Title: W01A11.1a Epoxide hydrolase, Caenorhabditis elegans

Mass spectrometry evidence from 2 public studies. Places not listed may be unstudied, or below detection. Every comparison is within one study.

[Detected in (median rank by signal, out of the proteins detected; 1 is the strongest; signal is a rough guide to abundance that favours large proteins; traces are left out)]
* L4 larva	rank 1200 of 6000 (1 study)
* whole body	rank 2300 of 5800 (2 studies, 2100 to 2400)

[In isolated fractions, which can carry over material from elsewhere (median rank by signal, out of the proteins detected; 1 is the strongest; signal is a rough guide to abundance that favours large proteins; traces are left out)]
* L4 larva, mitochondria	rank 540 of 5900 (1 study)